Glycine max A0A0R0IV62 (Clp R domain-containing protein)

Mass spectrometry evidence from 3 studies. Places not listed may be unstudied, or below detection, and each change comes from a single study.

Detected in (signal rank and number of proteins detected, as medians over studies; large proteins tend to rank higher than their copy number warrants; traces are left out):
- alternative protein food  #1400 of 4300 (1 study)
- leaf  #2300 of 7200 (1 study)

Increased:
- first trifoliate leaves of soybean (Williams 82) seedlings grown hydroponically; low phosphate vs high phosphate: 1.6x (n=3)